Title: Rattus norvegicus Ybx3 Y-box-binding protein 3 [Q62764]

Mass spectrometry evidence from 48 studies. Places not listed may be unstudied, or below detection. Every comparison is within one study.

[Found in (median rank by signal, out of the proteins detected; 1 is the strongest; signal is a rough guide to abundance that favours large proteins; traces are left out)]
- blood	rank 76 of 1400 (1 study)
- testis	rank 190 of 3000 (4 studies, 130 to 1500)
- skeletal muscle	rank 330 of 2600 (2 studies, 280 to 370)
- atrial cardiomyocytes	rank 440 of 4400 (1 study)
- bone marrow mesenchymal stromal cells	rank 660 of 7300 (1 study)
- muscle	rank 300 of 1400 (1 study)
- cerebrospinal fluid	rank 300 of 990 (1 study)
- submandibular gland	rank 670 of 4700 (1 study)
- spleen	rank 860 of 2600 (1 study)
- heart primordium	rank 1400 of 7200 (1 study)
- heart	rank 1200 of 4000 (7 studies, 720 to 4600)
- plantaris muscle	rank 640 of 1100 (1 study)
- cultured neuronal cells	rank 1700 of 6300 (1 study)
- cardiomyocytes	rank 1400 of 4200 (2 studies, 1000 to 1700)
- lung	rank 1500 of 5100 (3 studies, 1400 to 1900)
- primitive heart tube	rank 1800 of 7100 (1 study)
- PC12 cells	rank 1300 of 3700 (2 studies, 1000 to 1600)
- astrocytes	rank 1400 of 3700 (1 study)
- NR8383 cells	rank 1800 of 6000 (1 study)
- INS-1 832/13 cells	rank 1300 of 3200 (1 study)
- C6 cells	rank 880 of 1300 (1 study)
- spinal cord	rank 1700 of 4900 (3 studies, 1700 to 4400)
- spermatids	rank 1600 of 4200 (1 study)
- spermatocytes	rank 1700 of 4300 (1 study)
- INS-1E cells	rank 2600 of 10000 (1 study)
- INS-1 cells	rank 2000 of 5000 (1 study)
- left atrium	rank 2100 of 5600 (1 study)
- right atrium	rank 2100 of 5700 (1 study)
- cardiac fibroblasts	rank 1500 of 2800 (1 study)
- RCS cells	rank 1800 of 3400 (1 study)
- left ventricle	rank 2300 of 5400 (1 study)
- Sertoli cells	rank 2100 of 4400 (1 study)
- liver	rank 2000 of 3500 (2 studies, 1200 to 2700)
- right ventricle	rank 2600 of 5300 (1 study)
- heart left ventricle	rank 1900 of 2800 (1 study)
- trigeminal ganglion	rank 2700 of 4800 (1 study)
- cerebellar white matter	rank 2900 of 4900 (1 study)
- cortical neurons	rank 3100 of 4700 (1 study)
- kidney	rank 3900 of 6500 (2 studies, 3000 to 4800)
- neurointermediate lobe of pituitary	rank 4500 of 7000 (1 study)

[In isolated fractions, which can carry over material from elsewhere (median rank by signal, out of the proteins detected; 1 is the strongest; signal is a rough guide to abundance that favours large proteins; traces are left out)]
- liver, microsomes	rank 110 of 5400 (1 study)
- spermatids, manchette	rank 120 of 1700 (1 study)
- L6 myoblasts, membranes	rank 390 of 6200 (1 study)
- INS-1E cells, nucleus	rank 2300 of 9300 (1 study)
- INS-1E cells, membranes	rank 2300 of 9300 (1 study)

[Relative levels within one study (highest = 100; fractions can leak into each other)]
- testis 100, skeletal muscle 59, spleen 15, heart 9, down to kidney 3
- testis 100, skeletal muscle 60, lung 7, kidney 3

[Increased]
- rat alveolar macrophage NR8383 cells | iE-DAP (24 h) vs untreated | 1.6-fold (n=4)

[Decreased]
- cultured cortical neurons of rat | Staufen2 knockdown vs control shRNA | 2-fold (n=4)
- membrane-enriched fraction of rat L6 myoblast cell line differentiated into myotubes | 3 days of differentiation vs undifferentiated myoblasts | 1.4-fold (n=3)

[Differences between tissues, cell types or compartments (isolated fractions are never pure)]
- femoral bone tissue of rats | defect callus with scaffold vs contralateral bone, diabetic rats, 21 days | 2.4-fold higher (n=4)
- Rattus norvegicus | kidney vs lung | 2.3-fold lower (n=8, technical repeats)
- Rattus norvegicus | lung vs kidney | 2.5-fold higher (n=4)
- Rattus norvegicus | skeletal muscle vs liver, both fresh frozen | 15-fold higher (n=4)
- heart tissue of rats | right atrium vs right ventricle | 1.5-fold higher (n=3)
- Rattus norvegicus | skeletal muscle vs heart | 7.9-fold higher (n=8, technical repeats)
- Rattus norvegicus | leg muscle vs kidney | 24-fold higher (n=4)
- Rattus norvegicus | testis vs liver, both fresh frozen | 21-fold higher (n=4)
- Rattus norvegicus | testis vs kidney | 38-fold higher (n=4)

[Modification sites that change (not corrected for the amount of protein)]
- S335 phosphorylation (Q62764): differentiated rat L6 myotubes | DNP vs untreated | 2.5-fold lower (n=4)
- S335 phosphorylation (Q62764): differentiated rat L6 myotubes | AICAR and A-769662 vs untreated | 1.9-fold lower (n=3)
- S335 phosphorylation (Q62764): differentiated rat L6 myotubes | hyperosmotic stress vs untreated | 3-fold higher (n=3)
- S52 phosphorylation (Q62764): differentiated rat L6 myotubes | hyperosmotic stress vs untreated | 2.8-fold lower (n=3)